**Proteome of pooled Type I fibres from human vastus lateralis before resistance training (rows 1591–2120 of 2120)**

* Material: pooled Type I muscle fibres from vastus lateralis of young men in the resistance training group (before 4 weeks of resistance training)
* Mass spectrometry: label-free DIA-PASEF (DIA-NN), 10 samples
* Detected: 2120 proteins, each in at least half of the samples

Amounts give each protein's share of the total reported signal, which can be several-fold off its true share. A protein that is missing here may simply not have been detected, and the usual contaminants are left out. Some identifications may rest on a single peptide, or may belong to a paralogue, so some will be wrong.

SIAE: 26 ppm; ATP6V1B2: 26 ppm; PACSIN2: 26 ppm; MRPS25: 26 ppm; HNRNPUL2: 25 ppm; CD2AP: 25 ppm; NIPSNAP3A: 25 ppm; MRPL48: 25 ppm; DHRS7B: 25 ppm; FERMT2: 25 ppm; FKBP5: 25 ppm; ERO1A: 25 ppm; SKIC3: 25 ppm; GCSH: 25 ppm; SEC24C: 25 ppm; EIF2S3: 25 ppm; GCN1: 25 ppm; ACSL3: 25 ppm; WDR77: 25 ppm; HEXB: 25 ppm; SKIC8: 25 ppm.
MFN2: 25 ppm; TMT1A: 25 ppm; DNM2: 25 ppm; VAMP3: 25 ppm; COX20: 25 ppm; RPA3: 25 ppm; CTSA: 25 ppm; FAM136A: 25 ppm; RPS27L: 25 ppm; IGKV2-28: 25 ppm; AHSA1: 25 ppm; ATP1A1: 25 ppm; MRPL15: 24 ppm; SAR1A: 24 ppm; XRCC5: 24 ppm; CPNE3: 24 ppm; AP2B1: 24 ppm; CMA1: 24 ppm; RRAD: 24 ppm; ARPC4: 24 ppm; MAVS: 24 ppm.
ETHE1: 24 ppm; ARMT1: 24 ppm; AMBP: 24 ppm; SNAP23: 24 ppm; SPEG: 24 ppm; FLII: 24 ppm; EIF4E3: 24 ppm; TMEM43: 24 ppm; METTL26: 24 ppm; IL18: 24 ppm; HSPBP1: 24 ppm; EIF4EBP2: 24 ppm; KYAT3: 24 ppm; AGT: 23 ppm; SSB: 23 ppm; SCFD1: 23 ppm; PHAX: 23 ppm; MAIP1: 23 ppm; RPL13A: 23 ppm; IGHG3: 23 ppm; CNPY2: 23 ppm.
TMX3: 23 ppm; HNRNPH3: 23 ppm; CTSC: 23 ppm; CUL3: 23 ppm; NT5DC1: 23 ppm; PFKFB2: 23 ppm; VPS36: 23 ppm; PEPD: 23 ppm; THAP4: 23 ppm; ITIH1: 23 ppm; MAP2K2: 23 ppm; ATP6V1E1: 23 ppm; GMPR: 23 ppm; PRKAG1: 23 ppm; TPD52: 23 ppm; SIRT2: 23 ppm; MPST: 23 ppm; MRPS17: 22 ppm; NGLY1: 22 ppm; NRDC: 22 ppm; GART: 22 ppm.
RSU1: 22 ppm; OPTN: 22 ppm; DARS2: 22 ppm; RPL13: 22 ppm; HSPH1: 22 ppm; GADD45GIP1: 22 ppm; DBNL: 22 ppm; RPL8: 22 ppm; SARS2: 22 ppm; APRT: 22 ppm; UBE3A: 22 ppm; LIN7C: 22 ppm; SARNP: 22 ppm; PPP1R12A: 22 ppm; TOM1L2: 22 ppm; THNSL1: 22 ppm; DNAJB11: 22 ppm; ALPK3: 22 ppm; PIN4: 21 ppm; PRPSAP1: 21 ppm; SERBP1: 21 ppm.
TFRC: 21 ppm; CLINT1: 21 ppm; PDCL3: 21 ppm; CFHR1: 21 ppm; CARS1: 21 ppm; TMPO: 21 ppm; AARSD1: 21 ppm; RABGGTA: 21 ppm; PSMD10: 21 ppm; RPL14: 21 ppm; COX7A2L: 21 ppm; DCAF7: 21 ppm; RPL10: 21 ppm; SEPTIN11: 21 ppm; NRBP1: 21 ppm; AHCYL2: 21 ppm; AOC3: 21 ppm; LAMTOR1: 21 ppm; APMAP: 21 ppm; HPR: 21 ppm; SPPL2A: 21 ppm.
CDV3: 20 ppm; COX6A2: 20 ppm; TNXB: 20 ppm; VPS37C: 20 ppm; ACAD9: 20 ppm; TBC1D17: 20 ppm; FASTKD2: 20 ppm; GFM1: 20 ppm; CLUH: 20 ppm; OSBPL1A: 20 ppm; ERP44: 20 ppm; CACYBP: 20 ppm; PPME1: 20 ppm; RPL15: 20 ppm; CNBP: 20 ppm; LAMA4: 20 ppm; CHP1: 20 ppm; FILIP1: 20 ppm; SERPINA4: 20 ppm; UBQLN4: 20 ppm; TECR: 20 ppm.
ALYREF: 20 ppm; EIF3E: 20 ppm; CHID1: 20 ppm; NDUFAF4: 20 ppm; RNF123: 20 ppm; SH3BGRL3: 20 ppm; COL18A1: 20 ppm; ASPN: 20 ppm; HMGB2: 20 ppm; BPGM: 20 ppm; HCCS: 19 ppm; ADISSP: 19 ppm; YBX1: 19 ppm; FNTA: 19 ppm; SNAP29: 19 ppm; RAB5A: 19 ppm; SRPRB: 19 ppm; LPIN1: 19 ppm; COX6A1: 19 ppm; RPL18: 19 ppm; FAM114A2: 19 ppm.
PDPR: 19 ppm; RPS24: 19 ppm; YARS1: 19 ppm; PDIA4: 19 ppm; ACACB: 19 ppm; COL1A1: 19 ppm; TKT: 19 ppm; AKT2: 18 ppm; RPS17: 18 ppm; STX12: 18 ppm; GAA: 18 ppm; AIMP2: 18 ppm; ABHD11: 18 ppm; ATL2: 18 ppm; DYNC1LI1: 18 ppm; PTGR1: 18 ppm; SHMT1: 18 ppm; RALY: 18 ppm; PFDN4: 18 ppm; UQCC1: 18 ppm; C8orf82: 18 ppm.
ANK2: 18 ppm; HUWE1: 18 ppm; CD44: 18 ppm; EIF3C: 18 ppm; PRKAA1: 18 ppm; SCPEP1: 18 ppm; H2AZ1: 18 ppm; SIRT3: 18 ppm; JCHAIN: 18 ppm; RPL21: 18 ppm; ABLIM1: 18 ppm; TMED9: 18 ppm; MARS1: 18 ppm; DENR: 18 ppm; FAF1: 17 ppm; ABCE1: 17 ppm; GLTP: 17 ppm; DDX6: 17 ppm; TSNAX: 17 ppm; ARPC5L: 17 ppm; RBM38: 17 ppm.
PPP2R5A: 17 ppm; CTSZ: 17 ppm; XPO4: 17 ppm; BPHL: 17 ppm; OXSM: 17 ppm; HBS1L: 17 ppm; MATR3: 17 ppm; LRRC2: 17 ppm; HSCB: 17 ppm; PALMD: 17 ppm; PIP4K2B: 17 ppm; CEFIP: 17 ppm; CLASP1: 17 ppm; RWDD1: 17 ppm; GPC1: 17 ppm; RPL28: 17 ppm; THOP1: 17 ppm; PAK1: 16 ppm; SNX6: 16 ppm; RTRAF: 16 ppm; IGKV4-1: 16 ppm.
ILVBL: 16 ppm; RPL35: 16 ppm; PTK2: 16 ppm; PHYKPL: 16 ppm; CDC37L1: 16 ppm; AFG1L: 16 ppm; CCDC28B: 16 ppm; TSG101: 16 ppm; CD99L2: 16 ppm; FN3KRP: 16 ppm; RAB12: 16 ppm; GSTZ1: 16 ppm; EIF3L: 16 ppm; CRK: 16 ppm; QKI: 16 ppm; SCFD2: 16 ppm; EIF2B2: 16 ppm; DDX3X: 16 ppm; PCNP: 16 ppm; PARP1: 16 ppm; EIF5B: 16 ppm.
COL3A1: 16 ppm; DNAJB2: 15 ppm; MANF: 15 ppm; PPT1: 15 ppm; OSBPL6: 15 ppm; PDXK: 15 ppm; IGFBP7: 15 ppm; ACTR3: 15 ppm; ARPC1B: 15 ppm; NUDT5: 15 ppm; DHRS7C: 15 ppm; SCAMP3: 15 ppm; SYNC: 15 ppm; ARG1: 15 ppm; INPP1: 15 ppm; LRRC59: 15 ppm; SNRPE: 15 ppm; PRUNE1: 15 ppm; RDH14: 15 ppm; MRPS35: 15 ppm; ITGA1: 15 ppm.
APEX1: 15 ppm; NXN: 15 ppm; RPS23: 15 ppm; CAMK2A: 15 ppm; SNX12: 15 ppm; MFAP4: 15 ppm; EPS15L1: 15 ppm; CCAR2: 15 ppm; PVALB: 15 ppm; HOOK3: 15 ppm; NT5C: 15 ppm; TIMM8B: 15 ppm; CD34: 15 ppm; PSMD5: 15 ppm; IARS1: 15 ppm; TPMT: 15 ppm; MAPK9: 15 ppm; ATG3: 15 ppm; RAB18: 15 ppm; SPAG9: 15 ppm; WDR44: 14 ppm.
SNTB2: 14 ppm; VAT1: 14 ppm; TRMT10C: 14 ppm; TXNRD2: 14 ppm; CDK5RAP3: 14 ppm; ADIRF: 14 ppm; PRKCQ: 14 ppm; GABARAP: 14 ppm; PRKDC: 14 ppm; MRPS7: 14 ppm; VPS45: 14 ppm; UBQLN1: 14 ppm; SNX9: 14 ppm; NFS1: 14 ppm; NIBAN1: 14 ppm; CLEC3B: 14 ppm; STK24: 14 ppm; LYRM4: 14 ppm; TSC22D1: 14 ppm; PDK4: 14 ppm; FHIT: 14 ppm.
SRSF7: 14 ppm; DBN1: 14 ppm; CAV2: 14 ppm; DCPS: 13 ppm; FLOT2: 13 ppm; DSP: 13 ppm; KCNJ11: 13 ppm; ITGA6: 13 ppm; ARHGAP17: 13 ppm; TUBB4A: 13 ppm; HNRNPA0: 13 ppm; ZBTB8OS: 13 ppm; SETD3: 13 ppm; SELENOF: 13 ppm; BPNT1: 13 ppm; DYNLT1: 13 ppm; RBM8A: 13 ppm; DCUN1D2: 13 ppm; GLG1: 13 ppm; COA5: 13 ppm; COPA: 13 ppm.
MAPK1IP1L: 13 ppm; HYOU1: 13 ppm; ACSF3: 13 ppm; AKAP1: 13 ppm; KLC1: 12 ppm; LMNB1: 12 ppm; SERPINH1: 12 ppm; TTC1: 12 ppm; COPG1: 12 ppm; DPP9: 12 ppm; DUSP22: 12 ppm; F13A1: 12 ppm; TRMT112: 12 ppm; UBE2D3: 12 ppm; UBR4: 12 ppm; RANGAP1: 12 ppm; SNCA: 12 ppm; NOMO3: 12 ppm; CRIP2: 12 ppm; EFTUD2: 12 ppm; RGN: 12 ppm.
MOCS2: 12 ppm; MAPRE3: 12 ppm; TPM4: 12 ppm; HDLBP: 12 ppm; HS1BP3: 12 ppm; RAB35: 12 ppm; OMA1: 11 ppm; BRCC3: 11 ppm; IFITM3: 11 ppm; LARP4: 11 ppm; GLUL: 11 ppm; COMMD3: 11 ppm; FETUB: 11 ppm; APOL2: 11 ppm; PKIA: 11 ppm; MSRB3: 11 ppm; PET117: 11 ppm; CSRP2: 11 ppm; NUP43: 11 ppm; DCAF11: 11 ppm; DDAH2: 11 ppm.
LMO7: 11 ppm; NUDT2: 11 ppm; ARIH1: 11 ppm; FAM210A: 11 ppm; LRPAP1: 11 ppm; NDUFAF3: 11 ppm; SEPHS1: 11 ppm; CREG1: 11 ppm; MYCBP: 11 ppm; UBE2O: 11 ppm; CPS1: 11 ppm; C4BPA: 11 ppm; PPP3R1: 11 ppm; QRSL1: 11 ppm; PRRC1: 11 ppm; SULT1A3: 11 ppm; CENPV: 11 ppm; CORO1C: 10 ppm; PPP6C: 10 ppm; PLXDC2: 10 ppm; TMSB10: 10 ppm.
PPP2R3A: 10 ppm; LGALSL: 10 ppm; TTLL12: 10 ppm; TOR1AIP1: 10 ppm; API5: 9.9 ppm; SERPINA7: 9.9 ppm; UBA6: 9.8 ppm; WASHC2A: 9.7 ppm; MRPL55: 9.7 ppm; RHOG: 9.7 ppm; GABARAPL2: 9.7 ppm; SEPHS2: 9.7 ppm; PTBP1: 9.7 ppm; FAM98A: 9.6 ppm; ATP6V1D: 9.6 ppm; TMED7: 9.5 ppm; SNX1: 9.5 ppm; PCYT1A: 9.4 ppm; CKAP4: 9.4 ppm; ATE1: 9.4 ppm; AGPAT3: 9.3 ppm.
PREPL: 9.3 ppm; NTPCR: 9.3 ppm; IGHG4: 9.2 ppm; PLP2: 9.2 ppm; PPTC7: 9.2 ppm; RTN3: 9.2 ppm; U2AF2: 9.1 ppm; RPS5: 9 ppm; SUMO1: 8.9 ppm; COPZ1: 8.8 ppm; HECTD1: 8.8 ppm; MCFD2: 8.8 ppm; PDE12: 8.7 ppm; SENP8: 8.7 ppm; EPB41L2: 8.7 ppm; PITPNA: 8.7 ppm; SYAP1: 8.7 ppm; UBQLN2: 8.5 ppm; BABAM2: 8.5 ppm; UBL7: 8.5 ppm; RBM20: 8.3 ppm.
AP1M1: 8.3 ppm; FNTB: 8.3 ppm; JPT1: 8.2 ppm; LGALS3BP: 8.2 ppm; PRMT1: 8.1 ppm; PSME3: 8.1 ppm; EPB42: 8.1 ppm; LRRFIP2: 8.1 ppm; PIGK: 7.8 ppm; RNPEP: 7.7 ppm; PTP4A1: 7.7 ppm; IRGQ: 7.6 ppm; TRIM28: 7.5 ppm; GMFB: 7.5 ppm; MRPS30: 7.5 ppm; CRADD: 7.4 ppm; POTEJ: 7.4 ppm; OTUD6B: 7.4 ppm; CHORDC1: 7.4 ppm; PECAM1: 7.4 ppm; MAN2C1: 7.3 ppm.
NSUN2: 7.3 ppm; AP4S1: 7.2 ppm; TPRKB: 7.2 ppm; BNIP3: 7 ppm; MYLK3: 7 ppm; ARL6IP5: 6.9 ppm; UBFD1: 6.8 ppm; MAPK3: 6.8 ppm; MRPL4: 6.6 ppm; PFAS: 6.6 ppm; VPS29: 6.6 ppm; MT-ND1: 6.6 ppm; TFG: 6.5 ppm; RPL3L: 6.5 ppm; MGLL: 6.4 ppm; TRIM63: 6.3 ppm; RPL30: 6.2 ppm; ILKAP: 6.2 ppm; CKAP5: 6.1 ppm; PRKRA: 6 ppm; CARNS1: 6 ppm.
UBE2V1: 6 ppm; RRBP1: 5.9 ppm; MPDU1: 5.7 ppm; ATP5IF1: 5.7 ppm; STAM: 5.7 ppm; AGPS: 5.6 ppm; RIC8A: 5.5 ppm; FBLN2: 5.3 ppm; DNAJA1: 5.2 ppm; MAGOH: 5.1 ppm; C1S: 5.1 ppm; PPP1R3D: 5 ppm; NDRG1: 4.9 ppm; GOLGA3: 4.8 ppm; GNG12: 4.8 ppm; PTMA: 4.7 ppm; CCDC43: 4.7 ppm; TBC1D4: 4.7 ppm; EMC1: 4.7 ppm; UTRN: 4.6 ppm; COL5A2: 4.6 ppm.
GPX7: 4.6 ppm; RPS13: 4.5 ppm; APIP: 4.5 ppm; CALCOCO2: 4.5 ppm; POLDIP2: 4.4 ppm; OSTF1: 4.4 ppm; TYMP: 4 ppm; HDDC3: 4 ppm; ADSS2: 4 ppm; AHSP: 3.9 ppm; SMU1: 3.9 ppm; IGHA2: 3.6 ppm; DERA: 3.6 ppm; CSNK1A1: 3.3 ppm; NEDD4: 3.3 ppm; PHYHD1: 3.2 ppm; IST1: 3.2 ppm; MTR: 3 ppm; SULT1A1: 3 ppm; MARCKS: 2.9 ppm; LMAN2L: 2.8 ppm.
HP1BP3: 2.6 ppm; MFN1: 2.3 ppm; SUN2: 2.3 ppm; AP2A1: 2 ppm; SRP14: 1.5 ppm.